Lipids of wild-type mouse ear skin at birth (positive-ion LC-MS)

Whole ears were taken from wild-type mice on the day of birth, pulverized and extracted with methanol and chloroform. The extract was profiled by untargeted reversed-phase LC-MS/MS in positive ion mode, which mainly captures glycerophospholipids, sphingomyelins, glycerolipids and cholesteryl esters. These animals were controls in a study of a mouse model of atopic-like dermatitis.

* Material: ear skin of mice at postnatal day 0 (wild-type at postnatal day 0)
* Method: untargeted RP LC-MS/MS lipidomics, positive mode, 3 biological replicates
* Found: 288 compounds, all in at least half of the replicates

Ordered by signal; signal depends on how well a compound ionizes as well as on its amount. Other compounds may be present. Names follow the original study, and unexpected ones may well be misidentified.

* PC 16:0_18:1
* PC 16:0_16:0
* PC 16:0_16:1
* PC 16:0_18:2
* PC 18:0_18:1
* PC 18:1_18:2
* PC 18:1_18:1
* SM 34:1;O2
* TG 16:0_16:0_18:1
* TG 16:0_16:1_18:1
* PC 24:0_18:1
* PC 16:0_20:4
* TG 16:0_18:1_18:1
* PC 14:0_16:0
* PC 22:0_18:1
* LPC 24:0
* TG 48:1
* PC 16:1_18:2
* PC 16:0_18:0
* PE 18:0_20:4
* PC 18:0_20:4
* CE 18:1
* TG 16:0_18:1_18:2
* SM 42:1;O2
* PE 16:0_18:1
* PC 16:0_22:6
* PE 18:1_18:1
* PC 18:1_20:4
* PE 18:0_18:1
* PE P-16:0/20:4
* PC 16:1_16:1
* PC 33:1
* PC P-34:0
* PE P-16:0/22:5
* PE P-38:6
* TG 18:1_18:1_18:1
* PE 18:1_18:2
* LPC 16:0
* SM 36:1;O2
* PE 18:1_20:4
* PC 18:2_18:2
* PE P-18:0/20:4
* PC 15:0_16:0
* PE 18:0_22:6
* PE 16:0_22:6
* TG 18:1_18:1_18:2
* PS 18:0_18:1
* PC 18:0_22:6
* PE 18:0_18:2
* TG 16:0_18:0_18:1
* SM 42:3;O2
* SM 40:1;O2
* PC 20:0_18:1
* PC 23:0_18:1
* PC 18:1_22:6
* PC 20:1_18:2
* LPC 18:0
* PS 18:0_22:6
* PE 18:1_22:6
* DG 34:1
* PC 14:0_16:1
* PC 17:0_18:1
* PE 16:1_18:1
* PE 16:0_20:4
* PC 24:0_18:2
* PE P-18:0/22:6
* PC 15:0_16:1
* CAR 16:0
* PC 18:0_20:3
* LPC 22:0
* TG 16:1_18:1_18:2
* TG 18:0_18:1_18:1
* PC 36:5
* PS 36:2
* PC 18:2_20:2
* PE 16:0_18:2
* PS 18:0_18:2
* PC 18:2_20:4
* PE P-16:0/22:4
* CE 18:2
* PC 15:0_18:2
* PC 38:2
* CAR 18:1
* PC 40:8
* PC P-38:4
* PC P-34:1
* SM 34:2;O2
* PC P-32:0
* PE P-18:0/18:1
* SM 14:0;O2/20:0
* PC 17:1_18:1
* TG 16:0_18:1_22:6
* PE 16:0_16:1
* CE 16:1
* DG 38:4
* SM 38:1;O2
* PS 18:0_20:4
* PE 38:3
* CE 22:6
* PC P-36:3
* TG 16:0_16:1_22:6
* PC 38:7
* PC 18:0_22:5
* PC 25:0_18:1
* PC 18:1_22:1
* PC 38:4
* PE 18:0_22:4
* PC 33:0
* PG 16:0_18:1
* PC P-18:0
* DG 34:2
* DG 36:1
* LPC 25:0
* LPC 23:0
* PE 18:0_22:5
* PC 20:2_20:4
* PC 22:0_18:2
* PE 16:1_18:2
* DG 32:1
* TG 16:0_18:2_22:6
* DG 42:1
* PC 34:4
* SM 44:1;O2
* TG 16:0_17:1_18:1
* PE P-18:0/22:5
* LPC 26:0
* PC 26:0_18:1
* DG 36:2
* CE 20:4
* PE 24:0_18:1
* DG 48:0
* PE 38:7
* PC 14:0_14:0
* PE P-18:0/22:4
* PE 17:0_18:1
* PE 18:2_18:2
* CAR 18:0
* PC 18:0_22:4
* TG 16:0_18:1_22:5
* SM 14:0;O2/19:1
* PC 24:1_18:2
* PC 20:0_18:2
* TG 18:1_18:1_22:5
* PC P-36:1
* PE P-18:0/20:3
* TG 18:1_18:2_20:2
* PC P-36:2
* TG 16:0_17:0_18:1
* TG 16:1_18:2_18:2
* PE 18:0_20:3
* PC 22:1_18:2
* PE 40:1
* PC P-36:4
* TG 18:1_18:2_20:1
* PE 16:1_20:4
* PC 36:0
* TG 18:1_18:1_20:1
* CAR 16:1
* SM 43:1;O2
* PC 17:1_18:2
* TG 18:1_18:1_22:6
* PE 15:0_18:1
* TG 16:0_18:1_22:4
* SM 41:1;O2
* PC 29:0
* PC 23:0_18:2
* PE 18:1_20:1
* TG 16:1_17:1_18:1
* PC P-16:0/22:5
* SM 35:1;O2
* LPC 24:1
* TG 18:1_18:2_22:6
* SM 40:2;O2
* PG 18:0_18:1
* TG 18:2_18:2_18:2
* DG 46:0
* CE 17:1
* TG 18:1_18:2_20:3
* SM 44:2;O2
* CE 16:0
* TG 17:1_18:1_18:1
* DG 42:0
* TG 17:0_18:1_18:1
* DG 36:3
* PE 16:1_16:1
* SM 32:1;O2
* CAR 18:2
* PE 38:1
* PC P-36:0
* PC P-16:0
* SM 41:2;O2
* TG 16:1_16:1_22:6
* PC P-38:3
* LPC 18:2
* TG 16:0_18:1_20:0
* TG 16:0_18:1_22:1
* PE 16:0_18:0
* PE P-17:0/20:4
* PC 17:0_20:4
* PE 16:0_16:0
* TG 16:1_16:1_18:3
* PC 32:3
* CAR 20:4
* CE 18:3
* LPC 20:0
* PE P-20:0/20:4
* SM 36:0;O2
* CE 18:0
* TG 18:1_18:1_22:4
* BMP 22:6_22:6
* PE 18:1_22:1
* PC 18:2_24:2
* CE 22:1
* TG 16:1_16:1_17:1
* TG 16:1_16:1_20:5
* TG 16:1_18:2_22:6
* BMP 18:1_22:6
* DG 33:1
* PE 39:6
* LPC 26:1
* TG 17:1_18:1_18:2
* PC 39:2
* PC 37:6
* BMP 18:1_18:2
* PC 44:12
* TG 18:1_20:1_20:1
* TG 18:1_18:2_22:1
* TG 16:0_18:1_19:0
* PC P-40:4
* TG 18:1_18:2_19:1
* CAR 20:1
* PC 44:2
* PC 39:6
* TG 16:0_22:6_22:6
* PE 17:1_18:2
* SM 39:1;O2
* PE P-15:0/20:4
* SM 14:0;O2/26:0
* DG 42:2
* TG 18:1_20:1_22:1
* TG 18:1_20:1_22:5
* DG 36:4
* LPC 22:6
* PC P-20:0
* PC 19:0_18:2
* CE 20:1
* DG 34:3
* PC P-36:5
* TG 18:2_20:1_22:5
* DG 30:1
* TG 18:1_18:1_19:1
* TG 18:0_18:1_22:1
* PC P-22:0
* SM 43:2;O2
* TG 18:2_18:2_22:6
* TG 18:2_20:1_22:1
* PC 30:2
* TG 16:1_18:2_18:3
* PE P-20:0/22:6
* PC P-38:2
* CE 22:4
* PG 16:0_18:2
* TG 44:3
* DG 32:2
* TG 18:1_18:1_19:0
* CAR 20:2
* SM 38:0;O2
* SM 41:3;O2
* TG 18:1_18:2_21:1
* TG 18:2_20:3_22:1
* TG 18:1_22:6_22:6
* CAR 22:0
* TG 18:2_20:3_22:6
* CE 20:5
* CAR 22:5
* SM 32:2;O2
* TG 14:1_16:1_22:6
* BMP 22:5_22:6
* PE 40:3
* PC P-42:4
* LPC 24:2
* CAR 22:6
* TG 18:1_19:1_20:1
* TG 18:2_22:6_22:6
* TG 14:0_18:3_22:6
* BMP 20:5_22:6
* BMP 20:3_22:6
* BMP 18:2_22:6

Phosphatidylcholines lead the list, with PC 16:0_18:1 well ahead of everything else, while triacylglycerols make up only a modest part of the signal at this age. Very-long-chain species such as PC 24:0_18:1 and LPC 24:0 rank high, in keeping with the long acyl chains that skin uses to build its barrier.